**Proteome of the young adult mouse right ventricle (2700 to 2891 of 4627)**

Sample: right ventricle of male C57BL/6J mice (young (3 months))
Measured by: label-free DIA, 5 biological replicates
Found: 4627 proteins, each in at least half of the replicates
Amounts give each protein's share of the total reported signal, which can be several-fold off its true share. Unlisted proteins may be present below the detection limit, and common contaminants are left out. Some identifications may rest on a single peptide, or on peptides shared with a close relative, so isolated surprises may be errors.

Rank,Gene,Protein id,Description,Abundance (ppm),Seen in
2700,Usp24,B1AY13,Ubiquitin carboxyl-terminal hydrolase 24,8.8,5/5
2701,Gtpbp1,O08582,GTP-binding protein 1,8.8,5/5
2702,Exoc3,Q6KAR6,Exocyst complex component 3,8.8,5/5
2703,Abcc1,O35379,Multidrug resistance-associated protein 1,8.8,5/5
2704,Rptor,Q8K4Q0,Regulatory-associated protein of mTOR,8.7,5/5
2705,Arhgef2,Q60875,Rho guanine nucleotide exchange factor 2,8.7,5/5
2706,Sf3a1,Q8K4Z5,Splicing factor 3A subunit 1,8.7,5/5
2707,Srm,Q64674,Spermidine synthase,8.7,5/5
2708,Ptpra,P18052,Receptor-type tyrosine-protein phosphatase alpha,8.7,5/5
2709,Polr2h,Q923G2,"DNA-directed RNA polymerases I, II, and III subunit RPABC3",8.7,5/5
2710,Hacd1,Q9QY80,Very-long-chain (3R)-3-hydroxyacyl-CoA dehydratase 1,8.7,5/5
2711,Sec61b,Q9CQS8,Protein transport protein Sec61 subunit beta,8.7,5/5
2712,Tnks1bp1,P58871,182 kDa tankyrase-1-binding protein,8.7,5/5
2713,Csad,Q9DBE0,Cysteine sulfinic acid decarboxylase,8.7,5/5
2714,Plvap,Q91VC4,Plasmalemma vesicle-associated protein,8.7,5/5
2715,Agt,P11859,Angiotensinogen,8.7,5/5
2716,Pspc1,Q8R326,Paraspeckle component 1,8.7,5/5
2717,Exoc8,Q6PGF7,Exocyst complex component 8,8.7,5/5
2718,Wdsub1,Q9D0I6,"WD repeat, SAM and U-box domain-containing protein 1",8.7,5/5
2719,Gnb3,Q61011,Guanine nucleotide-binding protein G(I)/G(S)/G(T) subunit beta-3,8.7,5/5
2720,Slc4a3,P16283,Anion exchange protein 3,8.7,5/5
2721,Nudcd3,Q8R1N4,NudC domain-containing protein 3,8.7,5/5
2722,Insr,P15208,Insulin receptor,8.7,5/5
2723,Hspb3,Q9QZ57,Heat shock protein beta-3,8.6,5/5
2724,Carm1,Q9WVG6,Histone-arginine methyltransferase CARM1,8.6,5/5
2725,Numb,Q9QZS3,Protein numb homolog,8.6,5/5
2726,Fkbp1a,P26883,Peptidyl-prolyl cis-trans isomerase FKBP1A,8.6,5/5
2727,Commd9,Q8K2Q0,COMM domain-containing protein 9,8.6,5/5
2728,Csk,P41241,Tyrosine-protein kinase CSK,8.6,5/5
2729,Itgb1bp2,Q9R000,Integrin beta-1-binding protein 2,8.6,5/5
2730,Ccar1,Q8CH18,Cell division cycle and apoptosis regulator protein 1,8.6,5/5
2731,Tfb1m,Q8JZM0,"Dimethyladenosine transferase 1, mitochondrial",8.6,5/5
2732,Rps6kb2,Q9Z1M4,Ribosomal protein S6 kinase beta-2,8.6,5/5
2733,Gripap1,Q8VD04,GRIP1-associated protein 1,8.6,5/5
2734,Gadd45gip1,Q9CR59,Large ribosomal subunit protein mL64,8.6,5/5
2735,Dhx30,Q99PU8,ATP-dependent RNA helicase DHX30,8.6,5/5
2736,Yrdc,Q3U5F4,Threonylcarbamoyl-AMP synthase,8.6,4/5
2737,Mrpl20,Q9CQL4,Large ribosomal subunit protein bL20m,8.6,5/5
2738,F10,O88947,Coagulation factor X,8.5,5/5
2739,Tcerg1,Q8CGF7,Transcription elongation regulator 1,8.5,5/5
2740,G6pdx,Q00612,Glucose-6-phosphate 1-dehydrogenase X,8.5,5/5
2741,Lyrm1,Q9CQB7,LYR motif-containing protein 1,8.5,5/5
2742,Wdr5,P61965,WD repeat-containing protein 5,8.5,5/5
2743,Chkb,O55229,Choline/ethanolamine kinase,8.5,5/5
2744,Mrpl32,Q9DCI9,Large ribosomal subunit protein bL32m,8.5,5/5
2745,Mrps24,Q9CQV5,Small ribosomal subunit protein uS3m,8.5,5/5
2746,Trappc4,Q9ES56,Trafficking protein particle complex subunit 4,8.5,5/5
2747,Col4a4,Q9QZR9,Collagen alpha-4(IV) chain,8.5,3/5
2748,Sdhaf2,Q8C6I2,"Succinate dehydrogenase assembly factor 2, mitochondrial",8.5,5/5
2749,Ptbp3,Q8BHD7,Polypyrimidine tract-binding protein 3,8.5,5/5
2750,Strip2,Q8C9H6,Striatin-interacting proteins 2,8.5,5/5
2751,Vcan,Q62059,Versican core protein,8.5,5/5
2752,Myef2,Q8C854,Myelin expression factor 2,8.5,5/5
2753,Ppat,Q8CIH9,Amidophosphoribosyltransferase,8.4,5/5
2754,Stard7,Q8R1R3,"StAR-related lipid transfer protein 7, mitochondrial",8.4,5/5
2755,Prkab2,Q6PAM0,5'-AMP-activated protein kinase subunit beta-2,8.4,5/5
2756,Ppp6r1,Q7TSI3,Serine/threonine-protein phosphatase 6 regulatory subunit 1,8.4,5/5
2757,Lima1,Q9ERG0,LIM domain and actin-binding protein 1,8.4,5/5
2758,Marchf5,Q3KNM2,E3 ubiquitin-protein ligase MARCHF5,8.4,5/5
2759,Pxdn,Q3UQ28,Peroxidasin homolog,8.4,5/5
2760,Ankrd1,Q9CR42,Ankyrin repeat domain-containing protein 1,8.4,4/5
2761,Cert1,Q9EQG9,Ceramide transfer protein,8.4,5/5
2762,Pter,Q60866,N-acetyltaurine hydrolase,8.4,5/5
2763,Uba6,Q8C7R4,Ubiquitin-like modifier-activating enzyme 6,8.4,5/5
2764,Smyd5,Q3TYX3,Protein-lysine N-trimethyltransferase SMYD5,8.4,5/5
2765,Copz2,Q9JHH9,Coatomer subunit zeta-2,8.4,5/5
2766,Itsn1,Q9Z0R4,Intersectin-1,8.4,5/5
2767,Sec63,Q8VHE0,Translocation protein SEC63 homolog,8.4,5/5
2768,Stmn2,P55821,Stathmin-2,8.3,5/5
2769,Prkcd,P28867,Protein kinase C delta type,8.3,5/5
2770,Cdc123,Q8CII2,Translation initiation factor eIF2 assembly protein,8.3,4/5
2771,Sec31b,Q3TZ89,Protein transport protein Sec31B,8.3,5/5
2772,Sp100,O35892,Nuclear autoantigen Sp-100,8.3,5/5
2773,Ilvbl,Q8BU33,2-hydroxyacyl-CoA lyase 2,8.3,5/5
2774,Aip,O08915,AH receptor-interacting protein,8.3,5/5
2775,Dohh,Q99LN9,Deoxyhypusine hydroxylase,8.3,5/5
2776,Spag7,Q7TNE3,Sperm-associated antigen 7,8.3,5/5
2777,Pkn1,P70268,Serine/threonine-protein kinase N1,8.3,5/5
2778,Ecm1,Q61508,Extracellular matrix protein 1,8.3,5/5
2779,Bak1,O08734,Bcl-2 homologous antagonist/killer,8.3,5/5
2780,Vamp7,P70280,Vesicle-associated membrane protein 7,8.2,5/5
2781,Tbc1d5,Q80XQ2,TBC1 domain family member 5,8.2,5/5
2782,Larp1,Q6ZQ58,La-related protein 1,8.2,5/5
2783,Mto1,Q923Z3,"5-taurinomethyluridine-[tRNA] synthase subunit MTO1, mitochondrial",8.2,5/5
2784,Setd7,Q8VHL1,Histone-lysine N-methyltransferase SETD7,8.2,5/5
2785,Plekhf2,Q91WB4,Pleckstrin homology domain-containing family F member 2,8.2,4/5
2786,Trp53i11,Q4QQM4,Tumor protein p53-inducible protein 11,8.2,5/5
2787,Fam210b,Q9D8B6,"Protein FAM210B, mitochondrial",8.2,5/5
2788,Commd5,Q8R395,COMM domain-containing protein 5,8.2,5/5
2789,Svip,Q3UZP4,Small VCP/p97-interacting protein,8.2,5/5
2790,E0CYV9,E0CYV9,Uncharacterized protein C4orf54 homolog,8.2,5/5
2791,Ncbp2,Q9CQ49,Nuclear cap-binding protein subunit 2,8.1,5/5
2792,Cdk5rap3,Q99LM2,CDK5 regulatory subunit-associated protein 3,8.1,5/5
2793,Rgs6,Q9Z2H2,Regulator of G-protein signaling 6,8.1,5/5
2794,Itga5,P11688,Integrin alpha-5,8.1,5/5
2795,Azgp1,Q64726,Zinc-alpha-2-glycoprotein,8.1,5/5
2796,Tsnax,Q9QZE7,Translin-associated protein X,8.1,5/5
2797,Nup85,Q8R480,Nuclear pore complex protein Nup85,8.1,4/5
2798,Rnf14,Q9JI90,E3 ubiquitin-protein ligase RNF14,8.1,5/5
2799,Cpeb4,Q7TN98,Cytoplasmic polyadenylation element-binding protein 4,8.1,5/5
2800,Pde3a,Q9Z0X4,"cGMP-inhibited 3',5'-cyclic phosphodiesterase 3A",8.1,3/5
2801,Colgalt1,Q8K297,Procollagen galactosyltransferase 1,8.1,5/5
2802,Csnk1d,Q9DC28,Casein kinase I isoform delta,8.1,5/5
2803,Dpm1,O70152,Dolichol-phosphate mannosyltransferase subunit 1,8.1,5/5
2804,Plrg1,Q922V4,Pleiotropic regulator 1,8.1,5/5
2805,Tbce,Q8CIV8,Tubulin-specific chaperone E,8.1,5/5
2806,Mrpl14,Q9D1I6,Large ribosomal subunit protein uL14m,8.1,5/5
2807,Sun1,Q9D666,SUN domain-containing protein 1,8.1,5/5
2808,Ddx46,Q569Z5,Probable ATP-dependent RNA helicase DDX46,8,5/5
2809,Ehbp1,Q69ZW3,EH domain-binding protein 1,8,4/5
2810,Klc1,O88447,Kinesin light chain 1,8,5/5
2811,Nipsnap3b,Q9CQE1,Protein NipSnap homolog 3B,8,5/5
2812,Usp47,Q8BY87,Ubiquitin carboxyl-terminal hydrolase 47,8,5/5
2813,Arfgef1,G3X9K3,Brefeldin A-inhibited guanine nucleotide-exchange protein 1,8,5/5
2814,Rab24,P35290,Ras-related protein Rab-24,8,5/5
2815,Luc7l3,Q5SUF2,Luc7-like protein 3,8,5/5
2816,Rcn1,Q05186,Reticulocalbin-1,8,5/5
2817,Ccdc124,Q9D8X2,Coiled-coil domain-containing protein 124,8,5/5
2818,Dhrs7b,Q99J47,Dehydrogenase/reductase SDR family member 7B,8,5/5
2819,Fmod,P50608,Fibromodulin,8,5/5
2820,Rwdd4,Q9CPR1,RWD domain-containing protein 4,7.9,4/5
2821,Naa35,Q6PHQ8,"N-alpha-acetyltransferase 35, NatC auxiliary subunit",7.9,5/5
2822,Tmem161a,Q8VCA6,Transmembrane protein 161A,7.9,5/5
2823,Gna12,P27600,Guanine nucleotide-binding protein subunit alpha-12,7.9,5/5
2824,Krt7,Q9DCV7,"Keratin, type II cytoskeletal 7",7.9,5/5
2825,Stau1,Q9Z108,Double-stranded RNA-binding protein Staufen homolog 1,7.9,5/5
2826,Rida,P52760,2-iminobutanoate/2-iminopropanoate deaminase,7.9,5/5
2827,Rpia,P47968,Ribose-5-phosphate isomerase,7.9,5/5
2828,Arhgef15,Q5FWH6,Rho guanine nucleotide exchange factor 15,7.9,5/5
2829,Nup35,Q8R4R6,Nucleoporin NUP35,7.9,5/5
2830,Ppl,Q9R269,Periplakin,7.9,5/5
2831,Serping1,P97290,Plasma protease C1 inhibitor,7.9,5/5
2832,Ctnnbl1,Q9CWL8,Beta-catenin-like protein 1,7.9,5/5
2833,Akr1b8,P45377,Aldose reductase-related protein 2,7.9,5/5
2834,Rabgap1,A2AWA9,Rab GTPase-activating protein 1,7.8,5/5
2835,Ube3c,Q80U95,Ubiquitin-protein ligase E3C,7.8,5/5
2836,Txnip,Q8BG60,Thioredoxin-interacting protein,7.8,5/5
2837,Mtus1,Q5HZI1,Microtubule-associated tumor suppressor 1 homolog,7.8,5/5
2838,Bag5,Q8CI32,BAG family molecular chaperone regulator 5,7.8,5/5
2839,Optn,Q8K3K8,Optineurin,7.8,5/5
2840,Rbpms2,Q8VC52,RNA-binding protein with multiple splicing 2,7.8,4/5
2841,Rcc2,Q8BK67,Protein RCC2,7.8,5/5
2842,Prrc2c,Q3TLH4,Protein PRRC2C,7.8,5/5
2843,Necap2,Q9D1J1,Adaptin ear-binding coat-associated protein 2,7.8,5/5
2844,C1qtnf9,Q4ZJN1,Complement C1q and tumor necrosis factor-related protein 9,7.8,5/5
2845,Cdc16,Q8R349,Cell division cycle protein 16 homolog,7.8,5/5
2846,Supt4h1a/Supt4h1b,P63271,Transcription elongation factor SPT4-A,7.8,5/5
2847,Tbc1d9b,Q5SVR0,TBC1 domain family member 9B,7.8,5/5
2848,Snapin,Q9Z266,SNARE-associated protein Snapin,7.8,5/5
2849,Ncam1,P13595,Neural cell adhesion molecule 1,7.7,5/5
2850,Nos3,P70313,Nitric oxide synthase 3,7.7,5/5
2851,Abcc4,E9Q236,ATP-binding cassette sub-family C member 4,7.7,5/5
2852,Pde1c,Q64338,"Dual specificity calcium/calmodulin-dependent 3',5'-cyclic nucleotide phosphodiesterase 1C",7.7,5/5
2853,Abcf3,Q8K268,ATP-binding cassette sub-family F member 3,7.7,5/5
2854,Efnb3,O35393,Ephrin-B3,7.7,5/5
2855,Use1,Q9CQ56,Vesicle transport protein USE1,7.7,5/5
2856,Ate1,Q9Z2A5,Arginyl-tRNA--protein transferase 1,7.7,5/5
2857,Cyp27a1,Q9DBG1,"Sterol 26-hydroxylase, mitochondrial",7.7,5/5
2858,Corin,Q9Z319,Atrial natriuretic peptide-converting enzyme,7.7,5/5
2859,U2surp,Q6NV83,U2 snRNP-associated SURP motif-containing protein,7.7,5/5
2860,Prpf6,Q91YR7,Pre-mRNA-processing factor 6,7.7,5/5
2861,Slc25a29,Q8BL03,Mitochondrial basic amino acids transporter,7.7,5/5
2862,mt-Co3,P00416,Cytochrome c oxidase subunit 3,7.7,5/5
2863,Pik3c3,Q6PF93,Phosphatidylinositol 3-kinase catalytic subunit type 3,7.7,5/5
2864,Fry,E9Q8I9,Protein furry homolog,7.7,5/5
2865,Map2k2,Q63932,Dual specificity mitogen-activated protein kinase kinase 2,7.6,5/5
2866,Ermp1,Q3UVK0,Endoplasmic reticulum metallopeptidase 1,7.6,5/5
2867,Scrib,Q80U72,Protein scribble homolog,7.6,5/5
2868,Tk2,Q9R088,"Thymidine kinase 2, mitochondrial",7.6,5/5
2869,Ptprm,P28828,Receptor-type tyrosine-protein phosphatase mu,7.6,5/5
2870,Serinc3,Q9QZI9,Serine incorporator 3,7.6,5/5
2871,Srsf6,Q3TWW8,Serine/arginine-rich splicing factor 6,7.6,5/5
2872,Golga2,Q921M4,Golgin subfamily A member 2,7.6,5/5
2873,Sema4b,Q62179,Semaphorin-4B,7.6,5/5
2874,Itm2b,O89051,Integral membrane protein 2B,7.6,5/5
2875,Ankh,Q9JHZ2,Mineralization regulator ANKH,7.6,5/5
2876,Nfkb2,Q9WTK5,Nuclear factor NF-kappa-B p100 subunit,7.6,5/5
2877,Prpf31,Q8CCF0,U4/U6 small nuclear ribonucleoprotein Prp31,7.6,5/5
2878,Slc28a2,O88627,Sodium/nucleoside cotransporter 2,7.6,5/5
2879,Carhsp1,Q9CR86,Calcium-regulated heat stable protein 1,7.6,5/5
2880,Itgav,P43406,Integrin alpha-V,7.6,5/5
2881,Lztfl1,Q9JHQ5,Leucine zipper transcription factor-like protein 1,7.6,5/5
2882,Exoc5,Q3TPX4,Exocyst complex component 5,7.6,5/5
2883,Dnajc15,Q78YY6,DnaJ homolog subfamily C member 15,7.6,5/5
2884,Epb41l3,Q9WV92,Band 4.1-like protein 3,7.6,5/5
2885,Rpa1,Q8VEE4,Replication protein A 70 kDa DNA-binding subunit,7.6,5/5
2886,Birc6,O88738,Dual E2 ubiquitin-conjugating enzyme/E3 ubiquitin-protein ligase BIRC6,7.5,5/5
2887,Cma1,P21844,Chymase,7.5,5/5
2888,Ttc39b,Q8BYY4,Tetratricopeptide repeat protein 39B,7.5,5/5
2889,Tab1,Q8CF89,TGF-beta-activated kinase 1 and MAP3K7-binding protein 1,7.5,5/5
2890,Nherf1,P70441,Na(+)/H(+) exchange regulatory cofactor NHE-RF1,7.5,5/5
2891,Alox5ap,P30355,Arachidonate 5-lipoxygenase-activating protein,7.5,5/5